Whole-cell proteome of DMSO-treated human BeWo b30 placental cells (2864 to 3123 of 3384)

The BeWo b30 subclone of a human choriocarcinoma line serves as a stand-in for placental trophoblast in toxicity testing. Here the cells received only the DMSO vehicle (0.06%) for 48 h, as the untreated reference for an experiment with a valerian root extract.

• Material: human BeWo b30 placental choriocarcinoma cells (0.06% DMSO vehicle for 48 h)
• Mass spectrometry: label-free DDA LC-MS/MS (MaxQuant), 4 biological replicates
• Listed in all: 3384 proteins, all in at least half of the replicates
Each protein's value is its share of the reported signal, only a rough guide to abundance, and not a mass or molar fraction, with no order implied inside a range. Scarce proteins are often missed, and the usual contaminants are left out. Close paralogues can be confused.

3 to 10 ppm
AAMDC (Mth938 domain-containing protein); ABCE1 (ATP-binding cassette sub-family E member 1); ABRAXAS2 (BRISC complex subunit Abraxas 2); ACADSB (Short/branched chain specific acyl-CoA dehydrogenase, mitochondrial); ACADVL (Very long-chain specific acyl-CoA dehydrogenase, mitochondrial); AGGF1 (Angiogenic factor with G patch and FHA domains 1); ALAD (Delta-aminolevulinic acid dehydratase); ALDH18A1 (Delta-1-pyrroline-5-carboxylate synthase); ALDH9A1 (4-trimethylaminobutyraldehyde dehydrogenase); AMD1 (S-adenosylmethionine decarboxylase proenzyme); ANAPC7 (Anaphase-promoting complex subunit 7).
ANKRD35 (Ankyrin repeat domain-containing protein 35); ANXA1 (Annexin A1); AP3B1 (AP-3 complex subunit beta-1); APP (Amyloid-beta precursor protein); ARHGEF18 (Rho guanine nucleotide exchange factor 18); ARIH1 (E3 ubiquitin-protein ligase ARIH1); ARIH2 (E3 ubiquitin-protein ligase ARIH2); ARL2BP (ADP-ribosylation factor-like protein 2-binding protein); ARPIN (Arpin); ASH2L (Set1/Ash2 histone methyltransferase complex subunit ASH2); ASRGL1 (Isoaspartyl peptidase/L-asparaginase).
ATL2 (Atlastin-2); ATPAF1 (ATP synthase mitochondrial F1 complex assembly factor 1); BCL2L11 (Bcl-2-like protein 11); BCL2L12 (Bcl-2-like protein 12); BLOC1S3 (Biogenesis of lysosome-related organelles complex 1 subunit 3); BLOC1S5 (Biogenesis of lysosome-related organelles complex 1 subunit 5); BRD2 (Bromodomain-containing protein 2); CAB39 (Calcium-binding protein 39); CACTIN (Splicing factor Cactin); CASKIN2 (Caskin-2); CASP2 (Caspase-2).
CBS (Cystathionine beta-synthase); CCDC25 (Coiled-coil domain-containing protein 25); CCDC9B (Coiled-coil domain-containing protein 9B); CDC37L1 (Hsp90 co-chaperone Cdc37-like 1); CDC42BPB (Serine/threonine-protein kinase MRCK beta); CDK5RAP2 (CDK5 regulatory subunit-associated protein 2); CEBPZ (CCAAT/enhancer-binding protein zeta); CELF1 (CUGBP Elav-like family member 1); CHD7 (Chromodomain-helicase-DNA-binding protein 7); CHMP2B (Charged multivesicular body protein 2b); CHMP6 (Charged multivesicular body protein 6).
CIAO2A (Cytosolic iron-sulfur assembly component 2A); CLPB (Mitochondrial disaggregase); COL1A1 (Collagen alpha-1(I) chain); COL1A2 (Collagen alpha-2(I) chain); COL4A5 (Collagen alpha-5(IV) chain); COMMD1 (COMM domain-containing protein 1); COX19 (Cytochrome c oxidase assembly protein COX19); COX20 (Cytochrome c oxidase assembly protein COX20, mitochondrial); CPA4 (Carboxypeptidase A4); CRACDL (CRACD-like protein); CRIP2 (Cysteine-rich protein 2).
DAPK3 (Death-associated protein kinase 3); DAXX (Death domain-associated protein 6); DCUN1D5 (DCN1-like protein 5); DDX10 (Probable ATP-dependent RNA helicase DDX10); DDX41 (Probable ATP-dependent RNA helicase DDX41); DHX29 (ATP-dependent RNA helicase DHX29); DNAJB9 (DnaJ homolog subfamily B member 9); DNAJC1 (DnaJ homolog subfamily C member 1); DNAJC19 (Mitochondrial import inner membrane translocase subunit TIM14); DNAJC3 (DnaJ homolog subfamily C member 3); DSN1 (Kinetochore-associated protein DSN1 homolog).
DTD1 (D-aminoacyl-tRNA deacylase 1); DUSP11 (RNA/RNP complex-1-interacting phosphatase); ECSIT (Evolutionarily conserved signaling intermediate in Toll pathway, mitochondrial); EIF2S3B (Eukaryotic translation initiation factor 2 subunit 3B); EIF4A3 (Eukaryotic initiation factor 4A-III); ELL (RNA polymerase II elongation factor ELL); ERCC6 (DNA excision repair protein ERCC-6); ERCC6L2 (DNA excision repair protein ERCC-6-like 2); ERGIC3 (Endoplasmic reticulum-Golgi intermediate compartment protein 3); ERICH1 (Glutamate-rich protein 1); ERLIN1 (Erlin-1).
ESPL1 (Separin); ESYT2 (Extended synaptotagmin-2); ETHE1 (Persulfide dioxygenase ETHE1, mitochondrial); FAH (Fumarylacetoacetase); FAM76B (Protein FAM76B); FDX2 (Ferredoxin-2, mitochondrial); FLVCR1 (Choline/ethanolamine transporter FLVCR1); FNTA (Protein farnesyltransferase/geranylgeranyltransferase type-1 subunit alpha); FOXK2 (Forkhead box protein K2); FRMD4A (FERM domain-containing protein 4A); FRS2 (Fibroblast growth factor receptor substrate 2).
FTL (Ferritin light chain); G6PD (Glucose-6-phosphate 1-dehydrogenase); GAK (Cyclin-G-associated kinase); GATB (Glutamyl-tRNA(Gln) amidotransferase subunit B, mitochondrial); GBP2 (Guanylate-binding protein 2); GFER (FAD-linked sulfhydryl oxidase ALR); GMEB1 (Glucocorticoid modulatory element-binding protein 1); GOSR1 (Golgi SNAP receptor complex member 1); GPC1 (Glypican-1); GPX8 (Probable glutathione peroxidase 8); GRWD1 (Glutamate-rich WD repeat-containing protein 1).
GSTM3 (Glutathione S-transferase Mu 3); GTF3C2 (General transcription factor 3C polypeptide 2); GTPBP3 (5-taurinomethyluridine-[tRNA] synthase subunit GTPB3, mitochondrial); HDAC1 (Histone deacetylase 1); HDAC4 (Histone deacetylase 4); HDHD2 (Haloacid dehalogenase-like hydrolase domain-containing protein 2); HECTD1 (E3 ubiquitin-protein ligase HECTD1); HIC2 (Hypermethylated in cancer 2 protein); HM13 (Signal peptide peptidase); HMCES (Abasic site processing protein HMCES); HMGN3 (High mobility group nucleosome-binding domain-containing protein 3).
HNRNPUL2 (Heterogeneous nuclear ribonucleoprotein U-like protein 2); HSF1 (Heat shock factor protein 1); HSPA4L (Heat shock 70 kDa protein 4L); IFI35 (Interferon-induced 35 kDa protein); ING3 (Inhibitor of growth protein 3); IRF3 (Interferon regulatory factor 3); JADE3 (Protein Jade-3); JCAD (Junctional cadherin 5-associated protein); JDP2 (Jun dimerization protein 2); JSRP1 (Junctional sarcoplasmic reticulum protein 1); KDM1A (Lysine-specific histone demethylase 1A).
KIF2A (Kinesin-like protein KIF2A); KIN (DNA/RNA-binding protein KIN17); KRR1 (KRR1 small subunit processome component homolog); KXD1 (KxDL motif-containing protein 1); L1TD1 (LINE-1 type transposase domain-containing protein 1); MAGED2 (Melanoma-associated antigen D2); MAIP1 (m-AAA protease-interacting protein 1, mitochondrial); MAP3K7 (Mitogen-activated protein kinase kinase kinase 7); MAPK1 (Mitogen-activated protein kinase 1); MBNL1 (Muscleblind-like protein 1); MGME1 (Mitochondrial genome maintenance exonuclease 1).
Mgu (Uroporphyrinogen-III synthase); MOGS (Mannosyl-oligosaccharide glucosidase); MRM1 (rRNA methyltransferase 1, mitochondrial); MRPL19 (Large ribosomal subunit protein bL19m); MRPS21 (Small ribosomal subunit protein bS21m); MTA1 (Metastasis-associated protein MTA1); MTREX (Exosome RNA helicase MTR4); MYBBP1A (Myb-binding protein 1A); NAA15 (N-alpha-acetyltransferase 15, NatA auxiliary subunit); NAA20 (N-alpha-acetyltransferase 20); NAGA (Alpha-N-acetylgalactosaminidase).
NAT10 (RNA cytidine acetyltransferase); NAV3 (Neuron navigator 3); NBN (Nibrin); NDE1 (Nuclear distribution protein nudE homolog 1); NDUFS2 (NADH dehydrogenase [ubiquinone] iron-sulfur protein 2, mitochondrial); NECAP2 (Adaptin ear-binding coat-associated protein 2); NEK7 (Serine/threonine-protein kinase Nek7); NEMF (Ribosome quality control complex subunit NEMF); NR2C2AP (Nuclear receptor 2C2-associated protein); NSF (Vesicle-fusing ATPase); OGT (UDP-N-acetylglucosamine--peptide N-acetylglucosaminyltransferase 110 kDa subunit).
OSBPL8 (Oxysterol-binding protein-related protein 8); PABIR1 (PPP2R1A-PPP2R2A-interacting phosphatase regulator 1); PAK4 (Serine/threonine-protein kinase PAK 4); PALS2 (Protein PALS2); PEX5 (Peroxisomal targeting signal 1 receptor); PGAM2 (Phosphoglycerate mutase 2); PGAM5 (Serine/threonine-protein phosphatase PGAM5, mitochondrial); PHF10 (PHD finger protein 10); PIK3C2A (Phosphatidylinositol 4-phosphate 3-kinase C2 domain-containing subunit alpha); PIK3C2B (Phosphatidylinositol 4-phosphate 3-kinase C2 domain-containing subunit beta); PKP2 (Plakophilin-2).
PLD1 (Phospholipase D1); PLXNA2 (Plexin-A2); POLD2 (DNA polymerase delta subunit 2); POLDIP2 (Polymerase delta-interacting protein 2); POLR1F (DNA-directed RNA polymerase I subunit RPA43); POLR3G (DNA-directed RNA polymerase III subunit RPC7); POR (NADPH--cytochrome P450 reductase); PPIP5K2 (Inositol hexakisphosphate and diphosphoinositol-pentakisphosphate kinase 2); PPM1F (Protein phosphatase 1F); PPP2CA (Serine/threonine-protein phosphatase 2A catalytic subunit alpha isoform); PRIM1 (DNA primase small subunit).
PRKAR1A (cAMP-dependent protein kinase type I-alpha regulatory subunit); PRPSAP2 (Phosphoribosyl pyrophosphate synthase-associated protein 2); PSMD3 (26S proteasome non-ATPase regulatory subunit 3); PTBP3 (Polypyrimidine tract-binding protein 3); PTP4A2 (Protein tyrosine phosphatase type IVA 2); PTPN14 (Tyrosine-protein phosphatase non-receptor type 14); PUF60 (Poly(U)-binding-splicing factor PUF60); RAB11FIP4 (Rab11 family-interacting protein 4); RAB2A (Ras-related protein Rab-2A); RABGAP1L (Rab GTPase-activating protein 1-like, isoform 10); RAD50 (DNA repair protein RAD50).
RAP2B (Ras-related protein Rap-2b); RBFOX2 (RNA binding protein fox-1 homolog 2); RBMXL1 (RNA binding motif protein, X-linked-like-1); RCC2 (Protein RCC2); RCOR3 (REST corepressor 3); RDH13 (Retinol dehydrogenase 13); RETREG2 (Reticulophagy regulator 2); RGS10 (Regulator of G-protein signaling 10); RUFY3 (Protein RUFY3); SAR1B (Small COPII coat GTPase SAR1B); SART3 (Spliceosome associated factor 3, U4/U6 recycling protein).
SCO2 (Protein SCO2 homolog, mitochondrial); SCPEP1 (Retinoid-inducible serine carboxypeptidase); SCRN1 (Secernin-1); SCYL2 (SCY1-like protein 2); SELENOS (Selenoprotein S); SETDB1 (Histone-lysine N-methyltransferase SETDB1); SLBP (Histone RNA hairpin-binding protein); SLC12A2 (Solute carrier family 12 member 2); SLC25A13 (Electrogenic aspartate/glutamate antiporter SLC25A13, mitochondrial); SLC38A10 (Solute carrier family 38 member 10); SLIT1 (Slit homolog 1 protein).
SMARCD1 (SWI/SNF-related matrix-associated actin-dependent regulator of chromatin subfamily D member 1); SMYD2 (N-lysine methyltransferase SMYD2); SREK1IP1 (Protein SREK1IP1); STIM1 (Stromal interaction molecule 1); STK10 (Serine/threonine-protein kinase 10); SUMF1 (Formylglycine-generating enzyme); SUOX (Sulfite oxidase, mitochondrial); SVIP (Small VCP/p97-interacting protein); TAB1 (TGF-beta-activated kinase 1 and MAP3K7-binding protein 1); TAB2 (TGF-beta-activated kinase 1 and MAP3K7-binding protein 2); TAF8 (Transcription initiation factor TFIID subunit 8).
TAGLN3 (Transgelin-3); TBCD (Tubulin-specific chaperone D); TEX10 (Testis-expressed protein 10); THOC6 (THO complex subunit 6); TLE5 (TLE family member 5); TMED8 (Protein TMED8); TMEM214 (Transmembrane protein 214); TMEM30A (Cell cycle control protein 50A); TMEM9 (Proton-transporting V-type ATPase complex assembly regulator TMEM9); TMSB4X (Thymosin beta-4); TOLLIP (Toll-interacting protein).
TRADD (Tumor necrosis factor receptor type 1-associated DEATH domain protein); TRAPPC12 (Trafficking protein particle complex subunit 12); TRIP12 (E3 ubiquitin-protein ligase TRIP12); TTC9C (Tetratricopeptide repeat protein 9C); TWF1 (Twinfilin-1); TWF2 (Twinfilin-2); TXNL4A (Thioredoxin-like protein 4A); UBA3 (NEDD8-activating enzyme E1 catalytic subunit); UBE2D2 (Ubiquitin-conjugating enzyme E2 D2); UBE2F (NEDD8-conjugating enzyme UBE2F); UBL7 (Ubiquitin-like protein 7).
UFL1 (E3 UFM1-protein ligase 1); UGGT2 (UDP-glucose:glycoprotein glucosyltransferase 2); UXS1 (UDP-glucuronic acid decarboxylase 1); WDR26 (WD repeat-containing protein 26); WDR43 (WD repeat-containing protein 43); WDR44 (WD repeat-containing protein 44); WDR5 (WD repeat-containing protein 5); WDR89 (WD repeat-containing protein 89); WRAP53 (Telomerase Cajal body protein 1); YBX2 (Y-box-binding protein 2); YJU2 (Splicing factor YJU2).
ZC3HC1 (Zinc finger C3HC-type protein 1); ZFYVE16 (Zinc finger FYVE domain-containing protein 16); ZNF106 (Zinc finger protein 106); ZNF598 (E3 ubiquitin-protein ligase ZNF598); ZNF644 (Zinc finger protein 644); ZNHIT3 (Zinc finger HIT domain-containing protein 3); ZNHIT6 (Box C/D snoRNA protein 1).